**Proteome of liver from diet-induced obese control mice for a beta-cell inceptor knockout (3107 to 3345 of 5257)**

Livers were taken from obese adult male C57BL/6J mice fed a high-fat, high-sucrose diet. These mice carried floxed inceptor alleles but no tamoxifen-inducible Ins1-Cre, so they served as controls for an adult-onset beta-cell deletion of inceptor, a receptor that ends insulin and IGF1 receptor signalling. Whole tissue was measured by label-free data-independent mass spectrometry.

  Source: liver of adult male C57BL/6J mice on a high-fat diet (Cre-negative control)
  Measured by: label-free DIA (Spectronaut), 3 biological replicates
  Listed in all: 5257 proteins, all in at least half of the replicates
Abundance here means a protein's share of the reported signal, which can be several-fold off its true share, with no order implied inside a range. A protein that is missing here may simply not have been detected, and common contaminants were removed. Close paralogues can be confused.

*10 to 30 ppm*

| gene name | accession |
| --- | --- |
| Abca8b | Q8K440 |
| Abcd2 | Q61285 |
| Acat3 | Q80X81 |
| Ace | P09470 |
| Acot11 | Q8VHQ9 |
| Acot7 | Q91V12 |
| Adck5 | Q80V03 |
| Agfg2 | Q80WC7 |
| Akr1e2 | Q9DCT1 |
| Alg2 | Q9DBE8 |
| Alkbh7 | Q9D6Z0 |
| Alpl | P09242 |
| Ang | P21570 |
| Ap3s1 | A0A286YDU3 |
| Ap5s1 | A2ANC6 |
| Apip | Q9WVQ5 |
| Aplp2 | Q60709 |
| Aqp9 | Q9JJJ3 |
| Arhgap23 | Q69ZH9 |
| Arih1 | Q9Z1K5 |
| Arvcf | P98203 |
| Atg12 | Q9CQY1 |
| Baiap2l1 | Q9DBJ3 |
| Bfar | Q8R079 |
| Bid | P70444 |
| Bud31 | Q6PGH1 |
| C8a | Q8K182 |
| Cap2 | Q9CYT6 |
| Capn1 | O35350 |
| Casp8 | O89110 |
| Cast | P51125 |
| Ccdc127 | Q3TC33 |
| Ccz1 | Q8C1Y8 |
| Cd47 | A0A2R8VK70 |
| Cdc42bpa | Q3UU96 |
| Cdk17 | Q8K0D0 |
| Chm | A2AD03 |
| Chmp4b | Q9D8B3 |
| Chmp7 | Q8R1T1 |
| Cmc2 | Q8K199 |
| Cog6 | A0A0R4J0L5 |
| Col4a2 | P08122 |
| Commd7 | Q8BG94 |
| Cox20 | Q9D7J4 |
| Cryzl1 | Q921W4 |
| Ctbp1 | O88712 |
| Cyp4f13 | Q99N19 |
| Dag1 | Q62165 |
| Ddhd2 | Q80Y98 |
| Ddx42 | Q810A7 |
| Dguok | Q9QX60 |
| Dhodh | O35435 |
| Dis3l2 | Q8CI75 |
| Dnaja2 | Q9QYJ0 |
| Dnajb4 | Q9D832 |
| Drg2 | Q9QXB9 |
| Dync1li1 | Q8R1Q8 |
| Eif1 | P48024 |
| Eif4b | Q8BGD9 |
| Eif6 | O55135 |
| Elp3 | Q9CZX0 |
| Epb42 | P49222 |
| Erbin | Q80TH2 |
| Erc1 | Q99MI1 |
| Ercc4 | Q9QZD4 |
| Eri3 | Q8C460 |
| Exosc1 | Q9DAA6 |
| Fam120b | Q6RI63 |
| Fgf1 | P61148 |
| Flot2 | Q60634 |
| Galns | Q571E4 |
| Ganc | Q8BVW0 |
| Gapvd1 | Q6PAR5 |
| Gatad2a | Q8CHY6 |
| Gbp6 | A0A0G2JDV3 |
| Gbp7 | Q91Z40 |
| Git2 | Q9JLQ2 |
| Glyr1 | Q922P9 |
| Gmps | Q3THK7 |
| Golim4 | D3YVW2 |
| Golph3 | Q9CRA5 |
| Gpaa1 | Q9WTK3 |
| Gpcpd1 | Q8C0L9 |
| H2-Ab1 | P14483 |
| Hbq1b | Q3U0A6 |
| Heatr5b | Q8C547 |
| Heph | Q9Z0Z4 |
| Hmgcr | Q01237 |
| Hnrnph2 | P70333 |
| Hspa4 | Q3U2G2 |
| Hspa4l | P48722 |
| Hsph1 | Q61699 |
| Igkv8-28 | A0A075B5N3 |
| Ik | Q9Z1M8 |
| Ints10 | Q8K2A7 |
| Ints5 | Q8CHT3 |
| Ipo5 | Q8BKC5 |
| Irf6 | P97431 |
| Irgm2 | A0A140LIF8 |
| Itfg1 | Q99KW9 |
| Itga8 | A2ARA8 |
| Itgal | P24063 |
| Itm2b | O89051 |
| Itpr2 | Q9Z329 |
| Itsn1 | E9Q0N0 |
| Kctd10 | Q922M3 |
| Kif21a | Q9QXL2 |
| Klf3 | Q60980 |
| Larp7 | Q05CL8 |
| Lims1 | Q99JW4 |
| Lin7c | O88952 |
| Lrrc40 | Q9CRC8 |
| Macf1 | B1ARU4 |
| Macroh2a2 | Q8CCK0 |
| Man1a2 | P39098 |
| Man1b1 | A2AJ15 |
| Mb21d2 | Q8C525 |
| Mblac2 | Q8BL86 |
| Med28 | Q920D3 |
| Mettl9 | Q9EPL4 |
| Mfge8 | P21956 |
| Mid1ip1 | Q9CQ20 |
| Mme | Q61391 |
| Mms19 | Q9D071 |
| Mob1b | Q8BPB0 |
| Mrpl11 | Q9CQF0 |
| Msi2 | Q920Q6 |
| Mta2 | Q9R190 |
| Mtmr2 | Q9Z2D1 |
| Myo5b | P21271 |
| Naa16 | Q9DBB4 |
| Nap1l4 | Q78ZA7 |
| Nat10 | Q8K224 |
| Ncbp3 | Q8BZR9 |
| Nck1 | Q8BH99 |
| Ndufaf7 | Q9CWG8 |
| Nek9 | Q8K1R7 |
| Nmi | O35309 |
| Nol6 | Q8R5K4 |
| Nsfl1c | Q9CZ44 |
| Ntmt1 | Q8R2U4 |
| Nup210 | Q9QY81 |
| Nup43 | P59235 |
| Nup85 | Q8R480 |
| Nup98 | Q6PFD9 |
| Pabpn1 | Q8CCS6 |
| Paip1 | F6Y616 |
| Pank4 | Q80YV4 |
| Pcolce | Q61398 |
| Pde3b | Q61409 |
| Pdp2 | Q504M2 |
| Pds5b | Q4VA53 |
| Pex3 | Q9QXY9 |
| Pgam5 | Q8BX10 |
| Pgm2l1 | Q8CAA7 |
| Pgs1 | Q8BHF7 |
| Phaf1 | Q922R1 |
| Pik3r1 | P26450 |
| Pkn2 | Q8BWW9 |
| Pld3 | O35405 |
| Pofut1 | Q91ZW2 |
| Pofut2 | Q8VHI3 |
| Ppp1r21 | Q3TDD9 |
| Prph | P15331 |
| Ptar1 | A0A494B9V8 |
| Ptk2 | A0A5F8MPY3 |
| Pum3 | Q8BKS9 |
| Pus1 | Q9WU56 |
| Pycard | Q9EPB4 |
| Pym1 | Q8CHP5 |
| Rab3gap2 | Q8BMG7 |
| Rasgrp2 | Q9QUG9 |
| Rasip1 | Q3U0S6 |
| Rhog | P84096 |
| Rpap1 | Q80TE0 |
| Rpl31 | P62900 |
| Rrp1 | P56183 |
| Samd4b | Q80XS6 |
| Sbno1 | B2RRI2 |
| Scfd2 | Q8BTY8 |
| Sco1 | Q5SUC9 |
| Sdr39u1 | Q5M8N4 |
| Sec24b | Q80ZX0 |
| Septin4 | P28661 |
| Serpind1 | P49182 |
| Sf3b5 | Q923D4 |
| Sh3gl2 | Q62420 |
| Sik3 | Q6P4S6 |
| Skic3 | F8VPK0 |
| Slc22a1 | O08966 |
| Slc25a16 | Q8C0K5 |
| Slc25a25 | A2ASZ8 |
| Slc25a4 | P48962 |
| Slc25a44 | Q8BGF9 |
| Smndc1 | Q8BGT7 |
| Snap47 | Q8R570 |
| Snw1 | Q9CSN1 |
| Snx14 | Q8BHY8 |
| Snx6 | Q6P8X1 |
| Srbd1 | Q497V5 |
| Srprb | P47758 |
| Srrt | Q99MR6 |
| Ssbp1 | Q9CYR0 |
| Stab1 | Q8R4Y4 |
| Stab2 | Q8R4U0 |
| Stim1 | P70302 |
| Stra6l | Q9DBN1 |
| Supt16h | Q920B9 |
| Syf2 | Q9D198 |
| Tap2 | P36371 |
| Tbc1d9b | Q5SVR0 |
| Tex10 | Q3URQ0 |
| Tgfbi | P82198 |
| Them4 | Q3UUI3 |
| Timm50 | Q9D880 |
| Tjp2 | Q9Z0U1 |
| Tlk2/Tlk1 | O55047 |
| Tln2 | A0A1L1SQ51 |
| Tmx2 | Q9D710 |
| Tnpo3 | Q6P2B1 |
| Tns2 | Q8CGB6 |
| Tnxb | A0A5F8MPH8 |
| Toe1 | Q9D2E2 |
| Tom1 | O88746 |
| Trappc6b | Q9D289 |
| Trim26 | Q99PN3 |
| Trim32 | Q8CH72 |
| Trmt10a | A0A0R4J205 |
| Txn2 | P97493 |
| Uba6 | Q8C7R4 |
| Ube4b | Q9ES00 |
| Usp15 | Q8R5H1 |
| Usp25 | P57080 |
| Vcl | Q64727 |
| Vps13d | B1ART1 |
| Vrk3 | Q8K3G5 |
| Xrcc6 | P23475 |
| Yap1 | P46938 |
| Zfyve21 | Q8VCM3 |